# Mus musculus Znf143 – Zinc finger protein 143

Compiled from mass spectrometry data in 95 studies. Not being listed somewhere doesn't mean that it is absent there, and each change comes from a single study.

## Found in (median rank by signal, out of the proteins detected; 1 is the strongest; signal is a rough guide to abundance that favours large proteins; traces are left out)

- embryo [#820 of 5700 (1 study)]
- head [#890 of 5800 (1 study)]
- gastruloids [#1600 of 5500 (1 study)]
- naive CD4+ T cells [#1500 of 4500 (1 study)]
- cancer-associated fibroblasts [#2100 of 5500 (1 study)]
- MH22a cells [#2400 of 6300 (1 study)]
- spinal cord stem cell cultures [#2800 of 7700 (1 study)]
- B cells [#2700 of 6800 (2 studies, 2200 to 3100)]
- bone marrow pro/pre-B cells [#2200 of 4200 (1 study)]
- CD4+ T cells [#2900 of 7100 (6 studies, 1800 to 4900)]
- retina [#2900 of 6100 (5 studies, 900 to 3700)]
- naive CD8+ T cells [#2600 of 4700 (2 studies, 1800 to 3300)]
- immortalized bone marrow-derived macrophages [#2700 of 4900 (1 study)]
- pluripotent stem cells [#3300 of 7000 (1 study)]
- spleen B cells [#3100 of 5900 (2 studies, 3000 to 3100)]
- cerebellum [#3200 of 6300 (2 studies, 2300 to 4200)]
- microglia [#3400 of 7200 (4 studies, 2900 to 4600)]
- natural killer cells [#2800 of 4600 (1 study)]
- embryonic stem cells [#3300 of 6200 (10 studies, middle half 2700 to 4000)]
- CD8+ T cells [#3500 of 6900 (8 studies, middle half 3200 to 3800)]
- activated B cells [#3700 of 7800 (2 studies, 3500 to 3900)]
- blood progenitor cells [#4000 of 8300 (1 study)]
- embryonic fibroblasts [#3900 of 7700 (1 study)]
- MIN6 cells [#4100 of 8300 (1 study)]
- embryo head [#3900 of 7400 (1 study)]
- marginal zone B cells [#3200 of 4900 (1 study)]
- splenic marginal zone B cells [#3200 of 4900 (1 study)]
- retinal progenitor cells [#3200 of 4700 (1 study)]
- LM3 cells [#3500 of 5800 (1 study)]
- BMA3.1A7 cells [#3500 of 5500 (1 study)]
- mIMCD-3 cells [#3200 of 4700 (1 study)]
- Hoxb8 progenitor cells [#3300 of 4800 (1 study)]
- embryonic cerebral cortex [#3800 of 6200 (2 studies, 3300 to 4400)]
- CGR8 cells [#3800 of 6000 (1 study)]
- femur [#3900 of 6200 (1 study)]
- pelvis [#3800 of 6100 (1 study)]
- glomerulus [#3900 of 6200 (2 studies, 2600 to 5200)]
- ML-1 cells [#4200 of 7000 (1 study)]
- lymph node T cells [#4200 of 7000 (1 study)]
- thymus [#4500 of 7900 (2 studies, 3600 to 5400)]
- spermatocytes [#4300 of 7000 (1 study)]
- MutuDC cells [#4100 of 6400 (1 study)]
- spleen [#4800 of 8600 (3 studies, 2600 to 5600)]
- Th2 cells [#4400 of 7200 (2 studies, 3900 to 4900)]
- spinal cord macrophages [#4800 of 8400 (1 study)]
- T cells [#4400 of 6800 (2 studies, 3900 to 4800)]
- hepatoma cells [#5100 of 8600 (1 study)]
- kidney [#4500 of 6800 (1 study)]
- posterior presomitic mesoderm [#4900 of 7400 (1 study)]
- spermatogonia [#4800 of 7300 (1 study)]
- round spermatids [#4800 of 7000 (1 study)]
- hippocampus [#4900 of 7500 (2 studies, 4100 to 5700)]
- ovary [#5100 of 7900 (1 study)]
- neuroblastoma tumor [#5300 of 8200 (2 studies, 4300 to 6200)]
- somites [#5000 of 7500 (1 study)]
- anterior presomitic mesoderm [#5100 of 7500 (1 study)]
- testis [#5700 of 8600 (1 study)]
- subcutaneous adipose tissue [#5800 of 8700 (1 study)]
- visceral adipose tissue [#6000 of 8700 (1 study)]
- brain [#6600 of 9900 (1 study)]

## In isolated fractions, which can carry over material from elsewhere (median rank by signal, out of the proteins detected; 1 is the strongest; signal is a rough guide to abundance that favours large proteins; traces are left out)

- embryonic stem cells, nucleus [#1100 of 4900 (2 studies, 600 to 1700)]
- embryonic stem cells, chromatin [#2100 of 7900 (1 study)]

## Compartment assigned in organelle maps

- nuclear chromatin [E14TG2a cells]
- chromatin [E14TG2a cells]

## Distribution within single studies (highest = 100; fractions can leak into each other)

- microglia 100, cultured microglia 10, BV-2 cells 9
- fractions of neural stem cells: nucleus 100, whole 29, cytosol 12
- cerebellum 100, tectum 39, olfactory bulb 38, frontal cortex 33, down to striatum 22

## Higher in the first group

- rapamycin vs no rapamycin, both with anti-IgM + anti-CD40 + IL-4 — primary B cells from mouse lymph nodes, activated in culture — 1.7-fold (n=3)
- CYLD-deficient vs wild-type, day 4 of reprogramming — mouse embryonic fibroblasts and early iPSC colonies during reprogramming with Yamanaka factors — 2-fold (n=3)

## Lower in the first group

- LPS + IL-4 stimulation vs naive — primary B cells from mouse lymph nodes, activated in culture — 2.8-fold (n=3)
- activated vs naive — primary B cells from mouse lymph nodes — 2.2-fold (n=3)
- LPS and IL-4 (24 h) vs naive — CD19+ B cells sorted from lymph nodes of adult C57BL/6 mice — 1.7-fold (n=3)
- anti-IgM (40 h) vs naive — B cells purified from lymph nodes of adult C57BL/6 mice — 1.7-fold (n=3)
- anti-IgM + anti-CD40 (40 h) vs naive — B cells purified from lymph nodes of adult C57BL/6 mice — 1.7-fold (n=3)
- Elp3 knockout vs control, both with 50 nM rapamycin — mouse EPP2 pancreatic cancer cells with doxycycline-induced Cas9 — 1.5-fold (n=5)
- 48 h vs 0 h — mouse embryonic stem cell-derived gastruloids — quantified only in 0 h (n=3)
- 96 h vs 0 h — mouse embryonic stem cell-derived gastruloids — 1.6-fold (n=3)
- 120 h vs 0 h — mouse embryonic stem cell-derived gastruloids — 1.9-fold (n=3)
- IgE, IL-4 and IL-33 vs untreated — cultured primary mouse mast cells — 3.1-fold (n=4)

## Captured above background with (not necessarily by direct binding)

- anti-PRDM9 antibody IP vs rabbit serum mock IP — immunoprecipitates from nuclear extracts of mouse testis — quantified only in anti-PRDM9 IP (n=3)

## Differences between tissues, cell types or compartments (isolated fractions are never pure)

- cerebellum vs frontal cortex — Mus musculus — 3-fold higher (n=8)
- nucleus vs whole cell input — mouse neural stem cells — 3.4-fold higher (n=4)
- nucleus vs cytosol — mouse neural stem cells — 7.9-fold higher (n=4)